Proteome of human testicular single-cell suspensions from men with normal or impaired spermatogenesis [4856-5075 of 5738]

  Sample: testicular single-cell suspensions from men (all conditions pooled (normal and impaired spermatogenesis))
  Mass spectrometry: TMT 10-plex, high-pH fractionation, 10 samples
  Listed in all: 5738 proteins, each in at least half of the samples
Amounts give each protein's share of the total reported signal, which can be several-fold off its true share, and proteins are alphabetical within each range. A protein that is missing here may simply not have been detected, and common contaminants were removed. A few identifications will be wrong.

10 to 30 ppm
gene_name	accession	protein
ADAM18	Q9Y3Q7	Disintegrin and metalloproteinase domain-containing protein 18
ADISSP	Q9GZN8	Adipose-secreted signaling protein
AGGF1	Q8N302	Angiogenic factor with G patch and FHA domains 1
ALG6	Q9Y672	Dolichyl pyrophosphate Man9GlcNAc2 alpha-1,3-glucosyltransferase
ANKRD27	Q96NW4	Ankyrin repeat domain-containing protein 27
AP4M1	O00189	AP-4 complex subunit mu-1
APC	P25054	Adenomatous polyposis coli protein
ARRDC5	A6NEK1	Arrestin domain-containing protein 5
BCAS1	O75363	Breast carcinoma-amplified sequence 1
BET1L	Q9NYM9	BET1-like protein
BIN3	Q9NQY0	Bridging integrator 3
BMP2K	Q9NSY1	BMP-2-inducible protein kinase
BMS1	Q14692	Ribosome biogenesis protein BMS1 homolog
BUD13	Q9BRD0	BUD13 homolog
C2orf69	Q8N8R5	Mitochondrial protein C2orf69
C6orf89	Q6UWU4	Bombesin receptor-activated protein C6orf89
C7	P10643	Complement component C7
CAMSAP3	Q9P1Y5	Calmodulin-regulated spectrin-associated protein 3
CCDC138	Q96M89	Coiled-coil domain-containing protein 138
CCDC192	P0DO97	Coiled-coil domain-containing protein 192
CCDC9	Q9Y3X0	Coiled-coil domain-containing protein 9
CDH13	P55290	Cadherin-13
CDK6	Q00534	Cyclin-dependent kinase 6
CDKN1B	P46527	Cyclin-dependent kinase inhibitor 1B
CDKN2AIPNL	Q96HQ2	CDKN2AIP N-terminal-like protein
CDKN2D	P55273	Cyclin-dependent kinase 4 inhibitor D
CDNF	Q49AH0	Cerebral dopamine neurotrophic factor
CENPVL2/CENPVL1/CENPVL3	P0DPI3	Centromere protein V-like protein 2
CEP164	Q9UPV0	Centrosomal protein of 164 kDa
CEP170B	Q9Y4F5	Centrosomal protein of 170 kDa protein B
CEP350	Q5VT06	Centrosome-associated protein 350
CEP68	Q76N32	Centrosomal protein of 68 kDa
CGNL1	Q0VF96	Cingulin-like protein 1
CHRAC1	Q9NRG0	Chromatin accessibility complex protein 1
CIC	Q96RK0	Protein capicua homolog
CIT	O14578	Citron Rho-interacting kinase
CNOT4	O95628	CCR4-NOT transcription complex subunit 4
CNOT8	Q9UFF9	CCR4-NOT transcription complex subunit 8
CNST	Q6PJW8	Consortin
COBLL1	Q53SF7	Cordon-bleu protein-like 1
CP	P00450	Ceruloplasmin
CUX1	P39880	Homeobox protein cut-like 1
CYP27A1	Q02318	Sterol 26-hydroxylase, mitochondrial
DAZL	Q92904	Deleted in azoospermia-like
DCUN1D4	Q92564	DCN1-like protein 4
DDX10	Q13206	Probable ATP-dependent RNA helicase DDX10
DDX28	Q9NUL7	Probable ATP-dependent RNA helicase DDX28
DDX47	Q9H0S4	Probable ATP-dependent RNA helicase DDX47
DHX40	Q8IX18	Probable ATP-dependent RNA helicase DHX40
DHX58	Q96C10	ATP-dependent RNA helicase DHX58
DNAAF9	Q5TEA3	Dynein axonemal assembly factor 9
DNAJC15	Q9Y5T4	DnaJ homolog subfamily C member 15
DNPH1	O43598	5-hydroxymethyl-dUMP N-hydrolase
DOCK6	Q96HP0	Dedicator of cytokinesis protein 6
DPH1	Q9BZG8	2-(3-amino-3-carboxypropyl)histidine synthase subunit 1
ELMO1	Q92556	Engulfment and cell motility protein 1
EVL	Q9UI08	Ena/VASP-like protein
EZHIP	Q86X51	EZH inhibitory protein
F11R	Q9Y624	Junctional adhesion molecule A
F3	P13726	Tissue factor
FATE1	Q969F0	Fetal and adult testis-expressed transcript protein
FIG4	Q92562	Polyphosphoinositide phosphatase
FNBP4	Q8N3X1	Formin-binding protein 4
FNDC3B	Q53EP0	Fibronectin type III domain-containing protein 3B
GALK2	Q01415	N-acetylgalactosamine kinase
GMNN	O75496	Geminin
GOLPH3L	Q9H4A5	Golgi phosphoprotein 3-like
GPATCH1	Q9BRR8	G patch domain-containing protein 1
GRB14	Q14449	Growth factor receptor-bound protein 14
GSPT2	Q8IYD1	Eukaryotic peptide chain release factor GTP-binding subunit ERF3B
GTF2E1	P29083	General transcription factor IIE subunit 1
HIP1R	O75146	Huntingtin-interacting protein 1-related protein
HMGCR	P04035	3-hydroxy-3-methylglutaryl-coenzyme A reductase
HOOK2	Q96ED9	Protein Hook homolog 2
IDH3G	P51553	Isocitrate dehydrogenase [NAD] subunit gamma, mitochondrial
IFITM3/IFITM1/IFITM2	Q01628	Interferon-induced transmembrane protein 3
IFTAP	Q86VG3	Intraflagellar transport-associated protein
IMP4	Q96G21	U3 small nucleolar ribonucleoprotein protein IMP4
INMT	O95050	Indolethylamine N-methyltransferase
INPP5K	Q9BT40	Inositol polyphosphate 5-phosphatase K
IQSEC1	Q6DN90	IQ motif and SEC7 domain-containing protein 1
ISCA1	Q9BUE6	Iron-sulfur cluster assembly 1 homolog, mitochondrial
JMJD6	Q6NYC1	Bifunctional arginine demethylase and lysyl-hydroxylase JMJD6
KATNAL1	Q9BW62	Katanin p60 ATPase-containing subunit A-like 1
KBTBD11	O94819	Kelch repeat and BTB domain-containing protein 11
KDM2A	Q9Y2K7	Lysine-specific demethylase 2A
KDM4D	Q6B0I6	Lysine-specific demethylase 4D
KRI1	Q8N9T8	Protein KRI1 homolog
LIAT1	Q6ZQX7	Protein LIAT1
LIN28B	Q6ZN17	Protein lin-28 homolog B
LRRC34	Q8IZ02	Leucine-rich repeat-containing protein 34
LYRM9	A8MSI8	LYR motif-containing protein 9
MAGEA10	P43363	Melanoma-associated antigen 10
MAJIN	Q3KP22	Membrane-anchored junction protein
MED15	Q96RN5	Mediator of RNA polymerase II transcription subunit 15
MKRN1/MKRN4P	Q9UHC7	E3 ubiquitin-protein ligase makorin-1
MNAT1	P51948	CDK-activating kinase assembly factor MAT1
MOV10L1	Q9BXT6	RNA helicase Mov10l1
MRPL19	P49406	Large ribosomal subunit protein bL19m
MRPL45	Q9BRJ2	Large ribosomal subunit protein mL45
MRPL50	Q8N5N7	Large ribosomal subunit protein mL50
MRPS17	Q9Y2R5	Small ribosomal subunit protein uS17m
MRPS2	Q9Y399	Small ribosomal subunit protein uS2m
MT-CO3	P00414	Cytochrome c oxidase subunit 3
MTRES1	Q9P0P8	Mitochondrial transcription rescue factor 1
NACC1	Q96RE7	Nucleus accumbens-associated protein 1
NCDN	Q9UBB6	Neurochondrin
NCKIPSD	Q9NZQ3	NCK-interacting protein with SH3 domain
NDUFAF3	Q9BU61	NADH dehydrogenase [ubiquinone] 1 alpha subcomplex assembly factor 3
NDUFAF6	Q330K2	NADH dehydrogenase (ubiquinone) complex I, assembly factor 6
NDUFB8	O95169	NADH dehydrogenase [ubiquinone] 1 beta subcomplex subunit 8, mitochondrial
NHS	Q6T4R5	Actin remodeling regulator NHS
NLN	Q9BYT8	Neurolysin, mitochondrial
NOC4L	Q9BVI4	Nucleolar complex protein 4 homolog
OGFR	Q9NZT2	Opioid growth factor receptor
PACSIN3	Q9UKS6	Protein kinase C and casein kinase substrate in neurons protein 3
PALM3	A6NDB9	Paralemmin-3
PARP2	Q9UGN5	Poly [ADP-ribose] polymerase 2
PASD1	Q8IV76	Circadian clock protein PASD1
PCP4L1	A6NKN8	Purkinje cell protein 4-like protein 1
PHF14	O94880	PHD finger protein 14
PLBD2	Q8NHP8	Putative phospholipase B-like 2
PLCB3	Q01970	1-phosphatidylinositol 4,5-bisphosphate phosphodiesterase beta-3
PLOD1	Q02809	Procollagen-lysine,2-oxoglutarate 5-dioxygenase 1
PNMA8A	Q86V59	Paraneoplastic antigen-like protein 8A
POM121C	A8CG34	Nuclear envelope pore membrane protein POM 121C
PON1	P27169	Serum paraoxonase/arylesterase 1
PPIC	P45877	Peptidyl-prolyl cis-trans isomerase C
PPP1R2B	Q6NXS1	Protein phosphatase inhibitor 2 family member B
PRKRIP1	Q9H875	PRKR-interacting protein 1
PRR22	Q8IZ63	Proline-rich protein 22
PRXL2B	Q8TBF2	Prostamide/prostaglandin F synthase
PSMB8	P28062	Proteasome subunit beta type-8
PTER	Q96BW5	N-acetyltaurine hydrolase
PTGDS	P41222	Prostaglandin-H2 D-isomerase
PTPN2	P17706	Tyrosine-protein phosphatase non-receptor type 2
PTPN6	P29350	Tyrosine-protein phosphatase non-receptor type 6
PTPRC	P08575	Receptor-type tyrosine-protein phosphatase C
PTPRF	P10586	Receptor-type tyrosine-protein phosphatase F
RAB12	Q6IQ22	Ras-related protein Rab-12
RAB2B	Q8WUD1	Ras-related protein Rab-2B
RABEP2	Q9H5N1	Rab GTPase-binding effector protein 2
RAD23A	P54725	UV excision repair protein RAD23 homolog A
RAPGEF6	Q8TEU7	Rap guanine nucleotide exchange factor 6
RBBP8	Q99708	DNA endonuclease RBBP8
RBM45	Q8IUH3	RNA-binding protein 45
REEP3	Q6NUK4	Receptor expression-enhancing protein 3
RETREG3	Q86VR2	Reticulophagy regulator 3
RIBC1	Q8N443	RIB43A-like with coiled-coils protein 1
RMDN2	Q96LZ7	Regulator of microtubule dynamics protein 2
RMND5A	Q9H871	E3 ubiquitin-protein transferase RMND5A
RNF113B	Q8IZP6	RING finger protein 113B
SARAF	Q96BY9	Store-operated calcium entry-associated regulatory factor
SCAI	Q8N9R8	Protein SCAI
SCPEP1	Q9HB40	Retinoid-inducible serine carboxypeptidase
SELENOF	O60613	Selenoprotein F
SEPTIN12	Q8IYM1	Septin-12
SERINC3	Q13530	Serine incorporator 3
SF3B5	Q9BWJ5	Splicing factor 3B subunit 5
SH3D19	Q5HYK7	SH3 domain-containing protein 19
SHROOM2	Q13796	Protein Shroom2
SIN3B	O75182	Paired amphipathic helix protein Sin3b
SLC12A4	Q9UP95	Solute carrier family 12 member 4
SLC25A51/SLC25A52	Q9H1U9	Mitochondrial nicotinamide adenine dinucleotide transporter SLC25A51
SLU7	O95391	Pre-mRNA-splicing factor SLU7
SMG9	Q9H0W8	Nonsense-mediated mRNA decay factor SMG9
SNIP1	Q8TAD8	Smad nuclear-interacting protein 1
SPAG17	Q6Q759	Sperm-associated antigen 17
SPICE1	Q8N0Z3	Spindle and centriole-associated protein 1
STN1	Q9H668	CST complex subunit STN1
STX16	O14662	Syntaxin-16
STX17	P56962	Syntaxin-17
STXBP5	Q5T5C0	Syntaxin-binding protein 5
SUPT20HL2/SUPT20HL1	P0C7V6	Transcription factor SPT20 homolog-like 2
SWT1	Q5T5J6	Transcriptional protein SWT1
TAB1	Q15750	TGF-beta-activated kinase 1 and MAP3K7-binding protein 1
TAF1/TAF1L	P21675	Transcription initiation factor TFIID subunit 1
TAF2	Q6P1X5	Transcription initiation factor TFIID subunit 2
TAPT1	Q6NXT6	Transmembrane anterior posterior transformation protein 1 homolog
TARS3	A2RTX5	Threonine--tRNA ligase 2, cytoplasmic
TBC1D24	Q9ULP9	TBC1 domain family member 24
TCF25	Q9BQ70	Ribosome quality control complex subunit TCF25
TEKT2	Q9UIF3	Tektin-2
TEX54	A0A1B0GVG6	Testis-expressed protein 54
THAP12	O43422	52 kDa repressor of the inhibitor of the protein kinase
THEM6	Q8WUY1	Protein THEM6
TMBIM6	P55061	Bax inhibitor 1
TMCO1	Q9UM00	Calcium load-activated calcium channel
TMEM119	Q4V9L6	Transmembrane protein 119
TMEM167A	Q8TBQ9	Protein kish-A
TMEM222	Q9H0R3	Transmembrane protein 222
TMEM230	Q96A57	Transmembrane protein 230
TNFAIP8	O95379	Tumor necrosis factor alpha-induced protein 8
TNIK	Q9UKE5	TRAF2 and NCK-interacting protein kinase
TOE1	Q96GM8	Target of EGR1 protein 1
TOP3B	O95985	DNA topoisomerase 3-beta-1
TOPBP1	Q92547	DNA topoisomerase 2-binding protein 1
TP53TG5	Q9Y2B4	TP53-target gene 5 protein
TPMT	P51580	Thiopurine S-methyltransferase
TRIM27	P14373	Zinc finger protein RFP
TRIM4	Q9C037	E3 ubiquitin-protein ligase TRIM4
TRMT61B	Q9BVS5	tRNA (adenine(58)-N(1))-methyltransferase, mitochondrial
TRMU	O75648	Mitochondrial tRNA-specific 2-thiouridylase 1
TUBGCP4	Q9UGJ1	Gamma-tubulin complex component 4
TXLNG	Q9NUQ3	Gamma-taxilin
UAP1L1	Q3KQV9	UDP-N-acetylhexosamine pyrophosphorylase-like protein 1
UBE2G1	P62253	Ubiquitin-conjugating enzyme E2 G1
UCK1/UCK2	Q9HA47	Uridine-cytidine kinase 1
URI1	O94763	Unconventional prefoldin RPB5 interactor 1
USP19	O94966	Ubiquitin carboxyl-terminal hydrolase 19
VIRMA	Q69YN4	Protein virilizer homolog
VPS37B	Q9H9H4	Vacuolar protein sorting-associated protein 37B
VPS72	Q15906	Vacuolar protein sorting-associated protein 72 homolog
VTN	P04004	Vitronectin
WDR81	Q562E7	WD repeat-containing protein 81
ZCCHC17	Q9NP64	Zinc finger CCHC domain-containing protein 17
ZFP91	Q96JP5	E3 ubiquitin-protein ligase ZFP91
ZGPAT	Q8N5A5	Zinc finger CCCH-type with G patch domain-containing protein
ZMYM4	Q5VZL5	Zinc finger MYM-type protein 4
ZNF787	Q6DD87	Zinc finger protein 787